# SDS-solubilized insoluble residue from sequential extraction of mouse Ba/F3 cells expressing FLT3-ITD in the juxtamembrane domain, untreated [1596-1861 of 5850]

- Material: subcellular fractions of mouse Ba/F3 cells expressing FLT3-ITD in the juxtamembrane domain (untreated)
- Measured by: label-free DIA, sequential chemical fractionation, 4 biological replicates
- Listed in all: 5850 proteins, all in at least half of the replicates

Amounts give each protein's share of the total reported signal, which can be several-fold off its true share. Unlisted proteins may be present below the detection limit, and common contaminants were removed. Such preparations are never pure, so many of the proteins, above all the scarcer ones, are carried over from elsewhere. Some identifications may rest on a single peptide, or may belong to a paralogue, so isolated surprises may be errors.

rank,gene,name,share (ppm),found in,usual location
1596,Hax1,HCLS1-associated protein X-1,74,4/4,mitochondrion and endoplasmic reticulum
1597,Decr1,"2,4-dienoyl-CoA reductase [(3E)-enoyl-CoA-producing], mitochondrial",74,4/4,mitochondrion
1598,Srfbp1,Serum response factor-binding protein 1,74,4/4,cytoplasm and perinuclear region
1599,Slc39a7,Zinc transporter SLC39A7,74,4/4,endoplasmic reticulum and Golgi
1600,Brpf1,Peregrin,74,4/4,nucleus and chromosome
1601,Samsn1,SAM domain-containing protein SAMSN-1,74,4/4,nucleus and cytoplasm
1602,Trrap,Transformation/transcription domain-associated protein,74,4/4,nucleus
1603,Wdr82,WD repeat-containing protein 82,73,4/4,nucleus and chromosome
1604,Exosc3,Exosome complex component RRP40,73,4/4,cytoplasm and nucleus
1605,Ptgs1,Prostaglandin G/H synthase 1,73,4/4,microsome membrane and endoplasmic reticulum
1606,Ints2,Integrator complex subunit 2,73,4/4,nucleus and cytoplasm
1607,Amfr,E3 ubiquitin-protein ligase AMFR,73,4/4,endoplasmic reticulum
1608,Ccdc71l,,73,4/4,
1609,Brd1,Bromodomain-containing protein 1,73,4/4,nucleus and chromosome
1610,Psmd13,26S proteasome non-ATPase regulatory subunit 13,73,4/4,
1611,Nfatc1,"Nuclear factor of activated T-cells, cytoplasmic 1",73,4/4,cytoplasm and nucleus
1612,Specc1l,Cytospin-A,73,4/4,cytoplasm and cytoskeleton
1613,Cmtm7,CKLF-like MARVEL transmembrane domain-containing protein 7,73,4/4,membrane
1614,Gdi2,Rab GDP dissociation inhibitor beta,73,4/4,cytoplasm and membrane
1615,Tax1bp1,Tax1-binding protein 1 homolog,72,4/4,cytoplasm and mitochondrion
1616,Prrc2a,Protein PRRC2A,72,4/4,cytoplasm and nucleus
1617,Tox4,TOX high mobility group box family member 4,72,4/4,nucleus and chromosome
1618,Strap,Serine-threonine kinase receptor-associated protein,72,4/4,cytoplasm and nucleus
1619,Alg8,"Dolichyl pyrophosphate Glc1Man9GlcNAc2 alpha-1,3-glucosyltransferase",72,4/4,endoplasmic reticulum
1620,Pdcd6ip,Programmed cell death 6-interacting protein,72,4/4,cytoplasm and cytosol
1621,Timm21,Mitochondrial import inner membrane translocase subunit Tim21,72,4/4,mitochondrion
1622,Ddx49,Probable ATP-dependent RNA helicase DDX49,72,4/4,nucleus and nucleolus
1623,Cbx4,E3 SUMO-protein ligase CBX4,72,4/4,nucleus
1624,Mtfr1l,Mitochondrial fission regulator 1-like,72,4/4,mitochondrion
1625,Letm1,Mitochondrial proton/calcium exchanger protein,72,4/4,mitochondrion
1626,Pgls,6-phosphogluconolactonase,72,4/4,cytoplasm
1627,Aebp2,Zinc finger protein AEBP2,72,4/4,nucleus
1628,Pwwp3a,PWWP domain-containing DNA repair factor 3A,72,4/4,nucleus
1629,Tcea1,Transcription elongation factor A protein 1,72,4/4,nucleus
1630,Timm29,Mitochondrial import inner membrane translocase subunit Tim29,71,4/4,mitochondrion
1631,Prpf38b,Pre-mRNA-splicing factor 38B,71,4/4,nucleus
1632,Mrps26,Small ribosomal subunit protein mS26,71,4/4,mitochondrion
1633,Taf6,Transcription initiation factor TFIID subunit 6,71,4/4,nucleus
1634,Kdm3b,Lysine-specific demethylase 3B,71,4/4,nucleus
1635,Prodh,"Proline dehydrogenase 1, mitochondrial",71,4/4,mitochondrion
1636,Supt5h,Transcription elongation factor SPT5,71,4/4,nucleus
1637,Bptf,,71,4/4,
1638,Edc3,Enhancer of mRNA-decapping protein 3,71,4/4,cytoplasm and p-body
1639,Dnttip1,Deoxynucleotidyltransferase terminal-interacting protein 1,71,4/4,nucleus
1640,Gart,Trifunctional purine biosynthetic protein adenosine-3,71,4/4,
1641,Zc3h4,Zinc finger CCCH domain-containing protein 4,71,4/4,chromosome
1642,Baz2b,Bromodomain adjacent to zinc finger domain protein 2B,71,4/4,nucleus
1643,Esd,S-formylglutathione hydrolase,71,4/4,cytoplasm and cytoplasmic vesicle
1644,Cdk5rap3,CDK5 regulatory subunit-associated protein 3,71,4/4,endoplasmic reticulum and cytoplasm
1645,Eif3m,Eukaryotic translation initiation factor 3 subunit M,71,4/4,cytoplasm
1646,Xpnpep1,Xaa-Pro aminopeptidase 1,71,4/4,cytoplasm and cytosol
1647,Haus7,HAUS augmin-like complex subunit 7,71,4/4,cytoplasm and cytoskeleton
1648,Arhgap1,Rho GTPase-activating protein 1,71,4/4,cytoplasm
1649,Ufm1,Ubiquitin-fold modifier 1,70,4/4,nucleus and cytoplasm
1650,Timm44,Mitochondrial import inner membrane translocase subunit TIM44,70,4/4,mitochondrion
1651,Serpinf1,Pigment epithelium-derived factor,70,4/4,secreted and melanosome
1652,Gars,,70,4/4,
1653,Nelfa,Negative elongation factor A,70,4/4,nucleus
1654,Lrch4,Leucine-rich repeat and calponin homology domain-containing protein 4,70,4/4,cell membrane
1655,Sec23b,Protein transport protein Sec23B,70,4/4,cytoplasmic vesicle and copii-coated vesicle membrane
1656,Bzw2,,70,4/4,
1657,Bclaf3,BCLAF1 and THRAP3 family member 3,70,4/4,mitochondrion
1658,Chd1,Chromodomain-helicase-DNA-binding protein 1,70,4/4,nucleus and cytoplasm
1659,Itgb1,Integrin beta-1,70,4/4,cell membrane and cell projection
1660,Esco2,N-acetyltransferase ESCO2,70,4/4,nucleus and chromosome
1661,Polr2j,DNA-directed RNA polymerase II subunit RPB11,70,4/4,nucleus
1662,Mrpl23,Large ribosomal subunit protein uL23m,69,4/4,mitochondrion
1663,Impdh1,Inosine-5'-monophosphate dehydrogenase 1,69,4/4,cytoplasm and nucleus
1664,Junb,Transcription factor JunB,69,4/4,nucleus
1665,Mboat7,Membrane-bound acylglycerophosphatidylinositol O-acyltransferase MBOAT7,69,4/4,endoplasmic reticulum
1666,Nom1,Nucleolar MIF4G domain-containing protein 1,69,4/4,nucleus and nucleolus
1667,Atp6v1f,V-type proton ATPase subunit F,69,4/4,cytoplasmic vesicle and secretory vesicle
1668,Mtf2,Metal-response element-binding transcription factor 2,69,4/4,nucleus
1669,Ubac2,Ubiquitin-associated domain-containing protein 2,69,4/4,endoplasmic reticulum
1670,Atad5,ATPase family AAA domain-containing protein 5,69,4/4,nucleus
1671,Dut,Deoxyuridine 5'-triphosphate nucleotidohydrolase,69,4/4,nucleus
1672,Psma1,Proteasome subunit alpha type-1,69,4/4,cytoplasm and nucleus
1673,Pabpn1,Polyadenylate-binding protein 2,69,4/4,cytoplasm and nucleus
1674,Pfkl,"ATP-dependent 6-phosphofructokinase, liver type",69,4/4,cytoplasm
1675,Tubgcp2,Gamma-tubulin complex component 2,69,4/4,cytoplasm and cytoskeleton
1676,Cad,Multifunctional protein CAD,69,4/4,cytoplasm and nucleus
1677,Ccdc134,Coiled-coil domain-containing protein 134,69,4/4,endoplasmic reticulum and secreted
1678,Tm9sf4,Transmembrane 9 superfamily member 4,69,4/4,membrane and Golgi
1679,Mcts1,Malignant T-cell-amplified sequence 1,69,4/4,cytoplasm
1680,Pmf1,Polyamine-modulated factor 1,68,4/4,nucleus and chromosome
1681,Ralb,Ras-related protein Ral-B,68,4/4,cell membrane and midbody
1682,Ints6,Integrator complex subunit 6,68,4/4,nucleus and chromosome
1683,Degs1,Sphingolipid delta(4)-desaturase DES1,68,4/4,mitochondrion and endoplasmic reticulum
1684,Rbm7,RNA-binding protein 7,68,4/4,nucleus and nucleoplasm
1685,Nsmce3,Non-structural maintenance of chromosomes element 3 homolog,68,4/4,cytoplasm and nucleus
1686,Znf706,Zinc finger protein 706,68,4/4,cytoplasm and nucleus
1687,Nbas,,68,4/4,
1688,Ndufb1,NADH dehydrogenase [ubiquinone] 1 beta subcomplex subunit 1,68,4/4,mitochondrion
1689,Jund,Transcription factor JunD,68,4/4,nucleus
1690,Dnm2,Dynamin-2,68,4/4,cytoplasm and cytoskeleton
1691,Myo1g,Unconventional myosin-Ig,68,4/4,cell membrane and cell projection
1692,Vps52,Vacuolar protein sorting-associated protein 52 homolog,68,3/4,Golgi and endosome membrane
1693,Caap1,Caspase activity and apoptosis inhibitor 1,67,4/4,
1694,Fxr1,RNA-binding protein FXR1,67,4/4,cytoplasm and cytoplasmic ribonucleoprotein granule
1695,Zfp512b,Zinc finger protein 512B,67,4/4,
1696,Micu2,"Calcium uptake protein 2, mitochondrial",67,4/4,mitochondrion
1697,Dcakd,Dephospho-CoA kinase domain-containing protein,67,4/4,
1698,Mecp2,Methyl-CpG-binding protein 2,67,4/4,nucleus
1699,Btaf1,,67,4/4,
1700,Abcf2,ATP-binding cassette sub-family F member 2,67,4/4,
1701,Usp10,Ubiquitin carboxyl-terminal hydrolase 10,67,4/4,cytoplasm and nucleus
1702,Eif4b,Eukaryotic translation initiation factor 4B,67,4/4,
1703,Gnb1,Guanine nucleotide-binding protein G(I)/G(S)/G(T) subunit beta-1,67,4/4,
1704,Lamtor1,Ragulator complex protein LAMTOR1,67,4/4,lysosome and late endosome membrane
1705,Sap30bp,SAP30-binding protein,67,4/4,nucleus
1706,Ndrg1,Protein NDRG1,67,4/4,cytoplasm and cytosol
1707,Rcn1,Reticulocalbin-1,67,4/4,endoplasmic reticulum
1708,Rbbp5,Retinoblastoma-binding protein 5,67,4/4,nucleus
1709,Nedd4,E3 ubiquitin-protein ligase NEDD4,67,4/4,cytoplasm and nucleus
1710,Tnpo1,Transportin-1,67,4/4,cytoplasm and nucleus
1711,Atxn10,Ataxin-10,67,4/4,cytoplasm and perinuclear region
1712,Nsl1,Kinetochore-associated protein NSL1 homolog,67,4/4,nucleus and chromosome
1713,Clpp,"ATP-dependent Clp protease proteolytic subunit, mitochondrial",67,4/4,mitochondrion
1714,Itprid2,Protein ITPRID2,67,4/4,cytoplasm
1715,Arhgef12,Rho guanine nucleotide exchange factor 12,67,4/4,cytoplasm and membrane
1716,Eif3l,Eukaryotic translation initiation factor 3 subunit L,66,4/4,cytoplasm
1717,Mrpl40,Large ribosomal subunit protein mL40,66,4/4,mitochondrion
1718,Dhx38,,66,4/4,
1719,Hsph1,Heat shock protein 105 kDa,66,4/4,cytoplasm and nucleus
1720,Pura,Transcriptional activator protein Pur-alpha,66,4/4,nucleus
1721,Huwe1,E3 ubiquitin-protein ligase HUWE1,66,4/4,cytoplasm and nucleus
1722,Gfm1,"Elongation factor G, mitochondrial",66,4/4,mitochondrion
1723,Copg1,Coatomer subunit gamma-1,66,4/4,cytoplasm and cytosol
1724,Park7,Parkinson disease protein 7 homolog,66,4/4,cell membrane and cytoplasm
1725,Rab8a,Ras-related protein Rab-8A,66,4/4,cell membrane and Golgi
1726,Taf9,Transcription initiation factor TFIID subunit 9,66,4/4,nucleus
1727,Tpp2,Tripeptidyl-peptidase 2,66,3/4,cytoplasm and nucleus
1728,Aars,,66,4/4,
1729,Sap130,Histone deacetylase complex subunit SAP130,66,4/4,nucleus
1730,Bcl7b,B-cell CLL/lymphoma 7 protein family member B,66,4/4,
1731,Rprd1a,Regulation of nuclear pre-mRNA domain-containing protein 1A,66,4/4,nucleus
1732,Alg5,Dolichyl-phosphate beta-glucosyltransferase,66,4/4,endoplasmic reticulum
1733,C1d,Nuclear nucleic acid-binding protein C1D,65,4/4,nucleus and cytoplasm
1734,Nop9,Nucleolar protein 9,65,4/4,
1735,Adh5,Alcohol dehydrogenase class-3,65,4/4,cytoplasm
1736,Isy1,Pre-mRNA-splicing factor ISY1 homolog,65,4/4,nucleus
1737,Cdca7,Cell division cycle-associated protein 7,65,4/4,nucleus and cytoplasm
1738,Agpat1,1-acyl-sn-glycerol-3-phosphate acyltransferase alpha,65,4/4,endoplasmic reticulum
1739,FAM120A,Constitutive coactivator of PPAR-gamma-like protein 1,65,4/4,cytoplasm and cell membrane
1740,Spen,Msx2-interacting protein,65,4/4,nucleus
1741,Hprt1,Hypoxanthine-guanine phosphoribosyltransferase,65,4/4,cytoplasm
1742,Diexf,,65,4/4,
1743,Hemgn,Hemogen,65,4/4,nucleus
1744,Prr11,Proline-rich protein 11,65,4/4,cytoplasm
1745,Pex6,Peroxisomal ATPase PEX6,65,4/4,cytoplasm and cytosol
1746,Spin1,Spindlin-1,65,4/4,nucleus and cytoplasm
1747,Eif2s3x,"Eukaryotic translation initiation factor 2 subunit 3, X-linked",65,4/4,cytoplasm and cytosol
1748,Gtf2h4,General transcription factor IIH subunit 4,65,4/4,nucleus
1749,Sep-06,,65,4/4,
1750,Itgb2,Integrin beta-2,65,4/4,cell membrane and membrane raft
1751,Fam76b,Protein FAM76B,65,4/4,nucleus
1752,Mrpl30,Large ribosomal subunit protein uL30m,65,4/4,mitochondrion
1753,Med1,Mediator of RNA polymerase II transcription subunit 1,65,4/4,nucleus
1754,Strip1,Striatin-interacting protein 1,64,4/4,cytoplasm
1755,Ncapd3,Condensin-2 complex subunit D3,64,4/4,nucleus
1756,Yars,,64,4/4,
1757,Mrpl45,Large ribosomal subunit protein mL45,64,4/4,mitochondrion
1758,Nudc,Nuclear migration protein nudC,64,4/4,cytoplasm and cytoskeleton
1759,Mrpl50,Large ribosomal subunit protein mL50,64,4/4,mitochondrion
1760,Cdk12,Cyclin-dependent kinase 12,64,4/4,nucleus
1761,Terf2ip,Telomeric repeat-binding factor 2-interacting protein 1,64,4/4,nucleus and cytoplasm
1762,Hs2st1,Heparan sulfate 2-O-sulfotransferase 1,64,4/4,Golgi
1763,Lig3,DNA ligase 3,64,4/4,nucleus
1764,Ppil2,RING-type E3 ubiquitin-protein ligase PPIL2,64,4/4,nucleus
1765,Clcc1,Chloride channel CLIC-like protein 1,64,4/4,endoplasmic reticulum
1766,Med15,Mediator of RNA polymerase II transcription subunit 15,64,4/4,cytoplasm and nucleus
1767,Efcab14,EF-hand calcium-binding domain-containing protein 14,64,4/4,
1768,Ykt6,Synaptobrevin homolog YKT6,64,4/4,cytoplasm and cytosol
1769,Psmc4,26S proteasome regulatory subunit 6B,64,4/4,cytoplasm and nucleus
1770,Kars,,64,4/4,
1771,Tmem201,Transmembrane protein 201,64,4/4,nucleus
1772,Elob,Elongin-B,64,4/4,nucleus
1773,Mtpn,Myotrophin,64,4/4,cytoplasm and nucleus
1774,Pold1,DNA polymerase delta catalytic subunit,64,4/4,nucleus
1775,Eif4a2,Eukaryotic initiation factor 4A-II,64,4/4,
1776,Drg1,Developmentally-regulated GTP-binding protein 1,64,4/4,nucleus and cytoplasm
1777,Aprt,Adenine phosphoribosyltransferase,63,4/4,cytoplasm
1778,Zc3hc1,Zinc finger C3HC-type protein 1,63,4/4,nucleus
1779,Dhx8,ATP-dependent RNA helicase DHX8,63,4/4,nucleus
1780,Pcid2,PCI domain-containing protein 2,63,4/4,cytoplasm and nucleus
1781,Cox7a2l,,63,4/4,
1782,Gpkow,G-patch domain and KOW motifs-containing protein,63,4/4,nucleus
1783,Nsmce1,Non-structural maintenance of chromosomes element 1 homolog,63,4/4,nucleus and chromosome
1784,Rpl37,Large ribosomal subunit protein eL37,63,4/4,cytoplasm
1785,Oat,"Ornithine aminotransferase, mitochondrial",63,4/4,mitochondrion
1786,Med16,Mediator of RNA polymerase II transcription subunit 16,63,4/4,nucleus
1787,Actbl2,Beta-actin-like protein 2,63,4/4,cytoplasm and cytoskeleton
1788,Lamtor5,Ragulator complex protein LAMTOR5,63,4/4,lysosome and cytoplasm
1789,Ccar2,Cell cycle and apoptosis regulator protein 2,63,4/4,nucleus and cytoplasm
1790,Ei24,Etoposide-induced protein 2.4,63,4/4,nucleus and cytoplasm
1791,Rbpms,RNA-binding protein with multiple splicing,63,4/4,nucleus and cytoplasm
1792,Rab27a,Ras-related protein Rab-27A,63,4/4,membrane and melanosome
1793,Mtap,S-methyl-5'-thioadenosine phosphorylase,63,4/4,cytoplasm and nucleus
1794,Suclg1,"Succinate--CoA ligase [ADP/GDP-forming] subunit alpha, mitochondrial",63,4/4,mitochondrion
1795,Dhrs4,Dehydrogenase/reductase SDR family member 4,63,4/4,peroxisome
1796,Anxa1,Annexin A1,62,4/4,nucleus and cytoplasm
1797,Ciz1,,62,4/4,
1798,Dnajc9,DnaJ homolog subfamily C member 9,62,4/4,nucleus and cytoplasm
1799,Cenpi,Centromere protein I,62,4/4,nucleus and chromosome
1800,Srp19,Signal recognition particle 19 kDa protein,62,4/4,cytoplasm and nucleus
1801,Dnm1l,Dynamin-1-like protein,62,4/4,cytoplasm and cytosol
1802,Kiaa2013,Uncharacterized protein KIAA2013,62,4/4,membrane
1803,Msn,Moesin,62,4/4,cell membrane and cytoplasm
1804,Micu1,"Calcium uptake protein 1, mitochondrial",62,4/4,mitochondrion
1805,Smarca2,SWI/SNF-related matrix-associated actin-dependent regulator of chromatin subfamily A member 2,62,4/4,nucleus
1806,Mrps7,Small ribosomal subunit protein uS7m,62,4/4,mitochondrion
1807,Vrk3,Serine/threonine-protein kinase VRK3,62,4/4,nucleus and cytoplasm
1808,Carmil1,F-actin-uncapping protein LRRC16A,62,3/4,cytoplasm and cytoskeleton
1809,Mrpl38,Large ribosomal subunit protein mL38,62,4/4,mitochondrion
1810,Dsn1,Kinetochore-associated protein DSN1 homolog,62,4/4,nucleus and chromosome
1811,Calu,Calumenin,62,4/4,endoplasmic reticulum and Golgi
1812,Vps13a,Intermembrane lipid transfer protein VPS13A,62,4/4,mitochondrion and endoplasmic reticulum
1813,Gpi,Glucose-6-phosphate isomerase,62,4/4,cytoplasm and secreted
1814,Chd3,,62,4/4,
1815,Rpp25l,Ribonuclease P protein subunit p25-like protein,62,4/4,nucleus
1816,Rac1,Ras-related C3 botulinum toxin substrate 1,62,4/4,cell membrane and melanosome
1817,Brd2,Bromodomain-containing protein 2,62,4/4,nucleus and chromosome
1818,Kdm3a,Lysine-specific demethylase 3A,61,4/4,cytoplasm and nucleus
1819,Mrps6,Small ribosomal subunit protein bS6m,61,4/4,mitochondrion
1820,Med24,Mediator of RNA polymerase II transcription subunit 24,61,4/4,nucleus
1821,Hmgn5,High mobility group nucleosome-binding domain-containing protein 5,61,4/4,nucleus
1822,Dnajc3,DnaJ homolog subfamily C member 3,61,4/4,endoplasmic reticulum
1823,Yipf5,Protein YIPF5,61,4/4,Golgi and cytoplasmic vesicle
1824,Psma7,Proteasome subunit alpha type-7,61,4/4,cytoplasm and nucleus
1825,Psmd3,26S proteasome non-ATPase regulatory subunit 3,61,4/4,
1826,Mzt2,Mitotic-spindle organizing protein 2,61,4/4,cytoplasm and cytoskeleton
1827,Parl,"Presenilin-associated rhomboid-like protein, mitochondrial",61,4/4,mitochondrion and nucleus
1828,Txndc5,Thioredoxin domain-containing protein 5,61,4/4,endoplasmic reticulum
1829,Cotl1,Coactosin-like protein,61,4/4,cytoplasm and cytoskeleton
1830,Tial1,Nucleolysin TIAR,61,4/4,nucleus and cytoplasm
1831,Jade3,Protein Jade-3,61,4/4,
1832,Nsfl1c,NSFL1 cofactor p47,61,4/4,nucleus and Golgi
1833,Brd4,Bromodomain-containing protein 4,61,4/4,nucleus and chromosome
1834,Ring1,E3 ubiquitin-protein ligase RING1,61,4/4,nucleus
1835,Golga3,Golgin subfamily A member 3,61,4/4,cytoplasm and Golgi
1836,Syt4,Synaptotagmin-4,61,2/4,cytoplasmic vesicle and secretory vesicle
1837,Dhx36,ATP-dependent DNA/RNA helicase DHX36,61,4/4,nucleus and cytoplasm
1838,Znf148,Zinc finger protein 148,61,4/4,nucleus
1839,B2m,Beta-2-microglobulin,61,4/4,secreted
1840,Uqcrh,"Cytochrome b-c1 complex subunit 6, mitochondrial",61,4/4,mitochondrion
1841,Abraxas1,BRCA1-A complex subunit Abraxas 1,61,4/4,nucleus
1842,Fkbp3,Peptidyl-prolyl cis-trans isomerase FKBP3,60,4/4,nucleus
1843,Diaph1,Protein diaphanous homolog 1,60,4/4,cell membrane and cell projection
1844,Gclm,Glutamate--cysteine ligase regulatory subunit,60,4/4,
1845,Ccdc127,Coiled-coil domain-containing protein 127,60,4/4,
1846,Capn1,Calpain-1 catalytic subunit,60,4/4,cytoplasm and cell membrane
1847,Leng8,Leukocyte receptor cluster member 8 homolog,60,4/4,
1848,Mmtag2,Multiple myeloma tumor-associated protein 2 homolog,60,4/4,
1849,Phf6,PHD finger protein 6,60,4/4,nucleus and nucleolus
1850,Crocc,Rootletin,60,4/4,cytoplasm and cytoskeleton
1851,Setd2,Histone-lysine N-methyltransferase SETD2,60,4/4,nucleus and chromosome
1852,Ncor1,Nuclear receptor corepressor 1,60,4/4,nucleus
1853,Cenpt,Centromere protein T,60,4/4,nucleus and chromosome
1854,Ccdc167,Coiled-coil domain-containing protein 167,59,4/4,membrane
1855,Slc25a13,"Electrogenic aspartate/glutamate antiporter SLC25A13, mitochondrial",59,4/4,mitochondrion
1856,Senp1,Sentrin-specific protease 1,59,4/4,nucleus and cytoplasm
1857,Ubqln4,Ubiquilin-4,59,4/4,nucleus and cytoplasm
1858,Bzw1,eIF5-mimic protein 2,59,4/4,
1859,Znf592,Zinc finger protein 592,59,4/4,nucleus
1860,Rars,,59,4/4,
1861,Mfn1,Mitofusin-1,59,4/4,mitochondrion